Dmel\CG9259 IP12580p1 in Drosophila melanogaster

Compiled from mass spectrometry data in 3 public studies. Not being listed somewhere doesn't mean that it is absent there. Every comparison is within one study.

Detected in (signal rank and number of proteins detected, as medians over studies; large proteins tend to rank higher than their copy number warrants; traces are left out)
• prepupa	#2200 of 6900 (1 study)
• larva	#2300 of 5100 (2 studies, 1300 to 3300)

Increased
• POLγ exonuclease-deficient mtDNA mutator vs tamas wild-type control [fat body of third instar Drosophila melanogaster larvae]: 1.9× (n=4)
• P. entomophila infection (6 h) vs uninfected [dissected guts of adult male Drosophila melanogaster]: 2.4× (n=5)
• P. entomophila infection (16 h) vs uninfected [dissected guts of adult male Drosophila melanogaster]: 2.2× (n=5)
• P. entomophila infection (16 h) vs uninfected [dissected guts of adult female Drosophila melanogaster]: 2.3× (n=5)